**Effect of cell-free amniotic fluid on TGF-β-treated human LX2 hepatic stellate cells**

Human LX2 hepatic stellate cells were activated with TGF-β in serum-free medium, with or without 25% full-term, cell-free human amniotic fluid. The comparison asks whether amniotic fluid blunts TGF-β-driven myofibroblast activation, a key step in liver fibrosis.

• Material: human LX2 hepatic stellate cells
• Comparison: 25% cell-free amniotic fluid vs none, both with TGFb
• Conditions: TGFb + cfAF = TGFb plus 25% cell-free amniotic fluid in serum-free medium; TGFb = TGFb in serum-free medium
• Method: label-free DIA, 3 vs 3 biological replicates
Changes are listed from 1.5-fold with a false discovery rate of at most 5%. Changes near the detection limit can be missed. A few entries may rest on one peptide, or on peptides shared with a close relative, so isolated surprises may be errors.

Of 7458 proteins tested, 69 were higher and 84 lower in “TGFb + cfAF” than in “TGFb”.

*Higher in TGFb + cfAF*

| gene | protein id | description | fold | replicates agreeing | q |
| --- | --- | --- | --- | --- | --- |
| DCDC2 | Q9UHG0 | Doublecortin domain-containing protein 2 | 6.9× | 3/3 | 0.002 |
| C1S | P09871 | Complement C1s subcomponent | 6.9× | 3/3 | 0.004 |
| CEMIP | Q8WUJ3 | Cell migration-inducing and hyaluronan-binding protein | 4.6× | 3/3 | 0.03 |
| CCDC80 | Q76M96 | Coiled-coil domain-containing protein 80 | 3.7× | 3/3 | 0.0006 |
| GEN1 | Q17RS7 | Flap endonuclease GEN homolog 1 | 3.3× | 3/3 | 0.03 |
| FBLN1 | P23142 | Fibulin-1 | 3.3× | 3/3 | 0.0004 |
| EFEMP1 | Q12805 | EGF-containing fibulin-like extracellular matrix protein 1 | 3.2× | 3/3 | 0.0007 |
| CPNE2 | Q96FN4 | Copine-2 | 2.8× | 3/3 | 0.02 |
| NAIF1 | Q69YI7 | Nuclear apoptosis-inducing factor 1 | 2.6× | 3/3 | 0.01 |
| NTN4 | Q9HB63 | Netrin-4 | 2.6× | 3/3 | 0.02 |
| LIFR | P42702 | Leukemia inhibitory factor receptor | 2.5× | 3/3 | 0.005 |
| ACVR1B | P36896 | Activin receptor type-1B | 2.4× | 3/3 | 0.01 |
| OSMR | Q99650 | Oncostatin-M-specific receptor subunit beta | 2.4× | 3/3 | 0.002 |
| SOD3 | P08294 | Extracellular superoxide dismutase [Cu-Zn] | 2.4× | 3/3 | 0.03 |
| MT1F | P04733 | Metallothionein-1F | 2.3× | 3/3 | 0.005 |
| CCDC167 | Q9P0B6 | Coiled-coil domain-containing protein 167 | 2.1× | 3/3 | 0.05 |
| ADIPOR1 | Q96A54 | Adiponectin receptor protein 1 | 2.1× | 3/3 | 0.05 |
| DENND2A | Q9ULE3 | DENN domain-containing protein 2A | 2.1× | 3/3 | 0.005 |
| GCNT1 | Q02742 | Beta-1,3-galactosyl-O-glycosyl-glycoprotein beta-1,6-N-acetylglucosaminyltransferase | 2× | 3/3 | 0.003 |
| THAP10 | Q9P2Z0 | THAP domain-containing protein 10 | 2× | 3/3 | 0.02 |
| SGO1 | Q5FBB7 | Shugoshin 1 | 2× | 3/3 | 0.05 |
| TCTN3 | Q6NUS6 | Tectonic-3 | 1.9× | 3/3 | 0.02 |
| RNFT1 | Q5M7Z0 | E3 ubiquitin-protein ligase RNFT1 | 1.9× | 3/3 | 0.02 |
| PER1 | O15534 | Period circadian protein homolog 1 | 1.9× | 3/3 | 0.02 |
| INSR | P06213 | Insulin receptor | 1.9× | 3/3 | 0.02 |
| STMN3 | Q9NZ72 | Stathmin-3 | 1.9× | 3/3 | 0.005 |
| TMEM131L | A2VDJ0 | Transmembrane protein 131-like | 1.8× | 3/3 | 0.02 |
| DNAJB4 | Q9UDY4 | DnaJ homolog subfamily B member 4 | 1.8× | 3/3 | 0.001 |
| TXNDC16 | Q9P2K2 | Thioredoxin domain-containing protein 16 | 1.8× | 3/3 | 0.03 |
| CHPF | Q8IZ52 | Chondroitin sulfate synthase 2 | 1.8× | 3/3 | 0.03 |
| FADS1 | O60427 | Acyl-CoA (8-3)-desaturase | 1.8× | 3/3 | 0.001 |
| SMAD1 | Q15797 | Mothers against decapentaplegic homolog 1 | 1.8× | 3/3 | 0.03 |
| HOXB4 | P17483 | Homeobox protein Hox-B4 | 1.8× | 3/3 | 0.01 |
| C1RL | Q9NZP8 | Complement C1r subcomponent-like protein | 1.8× | 3/3 | 0.02 |
| SEMA4B | Q9NPR2 | Semaphorin-4B | 1.8× | 3/3 | 0.02 |
| PDE4D | Q08499 | 3',5'-cyclic-AMP phosphodiesterase 4D | 1.8× | 3/3 | 0.04 |
| COL7A1 | Q02388 | Collagen alpha-1(VII) chain | 1.7× | 3/3 | 0.004 |
| PCDH7 | O60245 | Protocadherin-7 | 1.7× | 3/3 | 0.006 |
| WNT5A | P41221 | Protein Wnt-5a | 1.7× | 3/3 | 0.004 |
| NID1 | P14543 | Nidogen-1 | 1.7× | 3/3 | 0.02 |
| VIM | P08670 | Vimentin | 1.7× | 3/3 | 0.001 |
| C1R | P00736 | Complement C1r subcomponent | 1.7× | 3/3 | 0.05 |
| FBN2 | P35556 | Fibrillin-2 | 1.7× | 3/3 | 0.001 |
| UGCG | Q16739 | Ceramide glucosyltransferase | 1.7× | 3/3 | 0.009 |
| EXO1 | Q9UQ84 | Exonuclease 1 | 1.7× | 3/3 | 0.04 |
| TXNIP | Q9H3M7 | Thioredoxin-interacting protein | 1.7× | 3/3 | 0.001 |
| B4GAT1 | O43505 | Beta-1,4-glucuronyltransferase 1 | 1.6× | 3/3 | 0.03 |
| DSP | P15924 | Desmoplakin | 1.6× | 3/3 | 0.0005 |
| IRF2 | P14316 | Interferon regulatory factor 2 | 1.6× | 3/3 | 0.05 |
| PARP9 | Q8IXQ6 | Protein mono-ADP-ribosyltransferase PARP9 | 1.6× | 3/3 | 0.008 |
| DCAF5 | Q96JK2 | DDB1- and CUL4-associated factor 5 | 1.6× | 3/3 | 0.03 |
| KCT2 | Q8NC54 | Keratinocyte-associated transmembrane protein 2 | 1.6× | 3/3 | 0.002 |
| TGFBR2 | P37173 | TGF-beta receptor type-2 | 1.6× | 3/3 | 0.03 |
| JUND | P17535 | Transcription factor JunD | 1.6× | 3/3 | 0.02 |
| MSL1 | Q68DK7 | Male-specific lethal 1 homolog | 1.6× | 3/3 | 0.007 |
| FBXL6 | Q8N531 | F-box/LRR-repeat protein 6 | 1.6× | 3/3 | 0.01 |
| ATF6 | P18850 | Cyclic AMP-dependent transcription factor ATF-6 alpha | 1.6× | 3/3 | 0.03 |
| MRC2 | Q9UBG0 | C-type mannose receptor 2 | 1.6× | 3/3 | 0.0007 |
| EPSTI1 | Q96J88 | Epithelial-stromal interaction protein 1 | 1.6× | 3/3 | 0.05 |
| IGFBP5 | P24593 | Insulin-like growth factor-binding protein 5 | 1.6× | 3/3 | 0.004 |
| TCEAL4 | Q96EI5 | Transcription elongation factor A protein-like 4 | 1.6× | 3/3 | 0.0006 |
| NNMT | P40261 | Nicotinamide N-methyltransferase | 1.5× | 3/3 | 0.001 |
| KNOP1 | Q1ED39 | Lysine-rich nucleolar protein 1 | 1.5× | 3/3 | 0.02 |
| DAB2 | P98082 | Disabled homolog 2 | 1.5× | 3/3 | 0.009 |
| WDR74 | Q6RFH5 | WD repeat-containing protein 74 | 1.5× | 3/3 | 0.01 |
| PSEN2 | P49810 | Presenilin-2 | 1.5× | 3/3 | 0.002 |
| CST3 | P01034 | Cystatin-C | 1.5× | 3/3 | 0.02 |
| CLEC11A | Q9Y240 | C-type lectin domain family 11 member A | 1.5× | 3/3 | 0.02 |
| GLIPR2 | Q9H4G4 | Golgi-associated plant pathogenesis-related protein 1 | 1.5× | 3/3 | 0.02 |

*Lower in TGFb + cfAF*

| symbol | accession | protein name | fold | replicates agreeing | q |
| --- | --- | --- | --- | --- | --- |
| COL5A1 | P20908 | Collagen alpha-1(V) chain | 11× | 3/3 | 0.0001 |
| ID1 | P41134 | DNA-binding protein inhibitor ID-1 | 4.4× | 3/3 | 0.0005 |
| COL1A1 | P02452 | Collagen alpha-1(I) chain | 4.1× | 3/3 | 0.0008 |
| NUPR1 | O60356 | Nuclear protein 1 | 3.4× | 3/3 | 0.002 |
| MGP | P08493 | Matrix Gla protein | 3.4× | 3/3 | 0.003 |
| ADGRG1 | Q9Y653 | Adhesion G-protein coupled receptor G1 | 3.3× | 3/3 | 0.003 |
| NEDD9 | Q14511 | Enhancer of filamentation 1 | 3.2× | 3/3 | 0.0005 |
| AMIGO2 | Q86SJ2 | Amphoterin-induced protein 2 | 3.1× | 3/3 | 0.0007 |
| COL16A1 | Q07092 | Collagen alpha-1(XVI) chain | 2.9× | 3/3 | 0.001 |
| PIK3IP1 | Q96FE7 | Phosphoinositide-3-kinase-interacting protein 1 | 2.8× | 3/3 | 0.001 |
| FZD8 | Q9H461 | Frizzled-8 | 2.7× | 3/3 | 0.008 |
| TNFRSF12A | Q9NP84 | Tumor necrosis factor receptor superfamily member 12A | 2.6× | 3/3 | 0.001 |
| BHLHE40 | O14503 | Class E basic helix-loop-helix protein 40 | 2.6× | 3/3 | 0.001 |
| SPSB1 | Q96BD6 | SPRY domain-containing SOCS box protein 1 | 2.5× | 3/3 | 0.03 |
| PIP4P2 | Q8N4L2 | Type 2 phosphatidylinositol 4,5-bisphosphate 4-phosphatase | 2.5× | 2/2 | 0.04 |
| NUAK1 | O60285 | NUAK family SNF1-like kinase 1 | 2.5× | 3/3 | 0.0007 |
| CCN2 | P29279 | CCN family member 2 | 2.5× | 3/3 | 0.0001 |
| WNT5B | Q9H1J7 | Protein Wnt-5b | 2.5× | 3/3 | 0.008 |
| TIMP3 | P35625 | Metalloproteinase inhibitor 3 | 2.5× | 3/3 | 0.0004 |
| COL4A1 | P02462 | Collagen alpha-1(IV) chain | 2.4× | 3/3 | 0.0004 |
| JPT2 | Q9H910 | Jupiter microtubule associated homolog 2 | 2.3× | 3/3 | 0.0003 |
| CCND1 | P24385 | G1/S-specific cyclin-D1 | 2.3× | 3/3 | 0.0004 |
| GEM | P55040 | GTP-binding protein GEM | 2.2× | 3/3 | 0.03 |
| NRP2 | O60462 | Neuropilin-2 | 2.2× | 3/3 | 0.0005 |
| AIG1 | Q9NVV5 | Androgen-induced gene 1 protein | 2.2× | 3/3 | 0.02 |
| ODC1 | P11926 | Ornithine decarboxylase | 2.2× | 3/3 | 0.02 |
| PLAU | P00749 | Urokinase-type plasminogen activator | 2.1× | 3/3 | 0.01 |
| ANXA6 | P08133 | Annexin A6 | 2.1× | 3/3 | 0.0001 |
| TGFBI | Q15582 | Transforming growth factor-beta-induced protein ig-h3 | 2.1× | 3/3 | 0.0003 |
| CPNE3 | O75131 | Copine-3 | 2.1× | 3/3 | 0.0004 |
| JUNB | P17275 | Transcription factor JunB | 2.1× | 3/3 | 0.0003 |
| SIRT5 | Q9NXA8 | NAD-dependent protein deacylase sirtuin-5, mitochondrial | 2× | 3/3 | 0.03 |
| MSANTD3 | Q96H12 | Myb/SANT-like DNA-binding domain-containing protein 3 | 2× | 3/3 | 0.03 |
| TBX3 | O15119 | T-box transcription factor TBX3 | 2× | 3/3 | 0.002 |
| LOX | P28300 | Protein-lysine 6-oxidase | 2× | 3/3 | 0.0004 |
| ADAM19 | Q9H013 | Disintegrin and metalloproteinase domain-containing protein 19 | 2× | 3/3 | 0.0009 |
| MYO10 | Q9HD67 | Unconventional myosin-X | 1.9× | 3/3 | 0.0007 |
| GALE | Q14376 | UDP-glucose 4-epimerase | 1.9× | 3/3 | 0.04 |
| FZD1 | Q9UP38 | Frizzled-1 | 1.9× | 3/3 | 0.04 |
| STK17B | O94768 | Serine/threonine-protein kinase 17B | 1.9× | 3/3 | 0.01 |
| S100A11 | P31949 | Protein S100-A11 | 1.9× | 3/3 | 0.001 |
| BMPR2 | Q13873 | Bone morphogenetic protein receptor type-2 | 1.9× | 3/3 | 0.0007 |
| COL18A1 | P39060 | Collagen alpha-1(XVIII) chain | 1.9× | 3/3 | 0.002 |
| ARL5B | Q96KC2 | ADP-ribosylation factor-like protein 5B | 1.9× | 3/3 | 0.05 |
| SERPINE1 | P05121 | Plasminogen activator inhibitor 1 | 1.8× | 3/3 | 0.001 |
| MCAT | Q8IVS2 | Malonyl-CoA-acyl carrier protein transacylase, mitochondrial | 1.8× | 3/3 | 0.03 |
| SIM2 | Q14190 | Single-minded homolog 2 | 1.8× | 3/3 | 0.005 |
| PDE5A | O76074 | cGMP-specific 3',5'-cyclic phosphodiesterase | 1.8× | 2/2 | 0.04 |
| NRGN | Q92686 | Neurogranin | 1.8× | 3/3 | 0.04 |
| PHLDA3 | Q9Y5J5 | Pleckstrin homology-like domain family A member 3 | 1.7× | 3/3 | 0.02 |
| PPP3R1 | P63098 | Calcineurin subunit B type 1 | 1.7× | 3/3 | 0.05 |
| MEGF6 | O75095 | Multiple epidermal growth factor-like domains protein 6 | 1.7× | 3/3 | 0.03 |
| ENG | P17813 | Endoglin | 1.7× | 3/3 | 0.01 |
| COX5A | P20674 | Cytochrome c oxidase subunit 5A, mitochondrial | 1.7× | 3/3 | 0.03 |
| TMT1A | Q9H8H3 | Thiol S-methyltransferase TMT1A | 1.7× | 3/3 | 0.009 |
| FGFR1 | P11362 | Fibroblast growth factor receptor 1 | 1.7× | 3/3 | 0.008 |
| COL6A3 | P12111 | Collagen alpha-3(VI) chain | 1.7× | 3/3 | 0.0004 |
| DLC1 | Q96QB1 | Rho GTPase-activating protein 7 | 1.7× | 3/3 | 0.003 |
| ANXA2 | P07355 | Annexin A2 | 1.7× | 3/3 | 0.0006 |
| ANXA4 | P09525 | Annexin A4 | 1.7× | 3/3 | 0.0005 |
| FRMD3 | A2A2Y4 | FERM domain-containing protein 3 | 1.7× | 3/3 | 0.005 |
| NET1 | Q7Z628 | Neuroepithelial cell-transforming gene 1 protein | 1.6× | 3/3 | 0.02 |
| PREX1 | Q8TCU6 | Phosphatidylinositol 3,4,5-trisphosphate-dependent Rac exchanger 1 protein | 1.6× | 3/3 | 0.02 |
| KDM4B | O94953 | Lysine-specific demethylase 4B | 1.6× | 3/3 | 0.02 |
| PRKCI | P41743 | Protein kinase C iota type | 1.6× | 3/3 | 0.03 |
| TCF4 | P15884 | Transcription factor 4 | 1.6× | 3/3 | 0.001 |
| DTWD2 | Q8NBA8 | tRNA-uridine aminocarboxypropyltransferase 2 | 1.6× | 3/3 | 0.03 |
| ADI1 | Q9BV57 | Acireductone dioxygenase | 1.6× | 3/3 | 0.0006 |
| SMAD3 | P84022 | Mothers against decapentaplegic homolog 3 | 1.6× | 3/3 | 0.0007 |
| FRMD6 | Q96NE9 | FERM domain-containing protein 6 | 1.6× | 3/3 | 0.0005 |
| SLC6A6 | P31641 | Sodium- and chloride-dependent taurine transporter | 1.6× | 3/3 | 0.05 |
| LATS2 | Q9NRM7 | Serine/threonine-protein kinase LATS2 | 1.6× | 3/3 | 0.05 |
| F3 | P13726 | Tissue factor | 1.6× | 3/3 | 0.02 |
| KCNAB2 | Q13303 | Voltage-gated potassium channel subunit beta-2 | 1.6× | 3/3 | 0.04 |
| PODXL | O00592 | Podocalyxin | 1.5× | 3/3 | 0.0005 |
| FADD | Q13158 | FAS-associated death domain protein | 1.5× | 3/3 | 0.04 |
| RALGPS2 | Q86X27 | Ras-specific guanine nucleotide-releasing factor RalGPS2 | 1.5× | 3/3 | 0.01 |
| MET | P08581 | Hepatocyte growth factor receptor | 1.5× | 3/3 | 0.02 |
| APLP2 | Q06481 | Amyloid beta precursor like protein 2 | 1.5× | 3/3 | 0.01 |
| NOCT | Q9UK39 | Nocturnin | 1.5× | 3/3 | 0.05 |
| ECHDC1 | Q9NTX5 | Ethylmalonyl-CoA decarboxylase | 1.5× | 3/3 | 0.03 |
| CASP2 | P42575 | Caspase-2 | 1.5× | 3/3 | 0.01 |
| CMC2 | Q9NRP2 | COX assembly mitochondrial protein 2 homolog | 1.5× | 3/3 | 0.02 |
| TGFB1 | P01137 | Transforming growth factor beta-1 proprotein | 1.5× | 3/3 | 0.008 |

Collagens I, IV, V and XVI fall with amniotic fluid, as do TGF-β-responsive proteins such as ID1, CCN2, TGFBI, BHLHE40, NUAK1 and SMAD3 itself. Proteins that rise include complement components (C1S, C1R, C3, CFB) and fibulins. Some of these could partly derive from the amniotic fluid the cells were cultured in.